Title: Ddx24, ATP-dependent RNA helicase in Cricetulus griseus

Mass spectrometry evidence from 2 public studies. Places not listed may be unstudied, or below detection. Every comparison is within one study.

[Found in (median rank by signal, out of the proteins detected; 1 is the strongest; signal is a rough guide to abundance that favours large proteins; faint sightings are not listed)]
CHO-K1GS cells | rank 510 of 4700 (1 study)
CHO-K1 cells | rank 1700 of 5000 (2 studies, 1400 to 2000)

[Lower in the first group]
non-antibody-producing CHO-K1GS cells grown in shake-flask culture; stationary phase (168 h) vs exponential growth phase (96 h): 1.8-fold (n=4)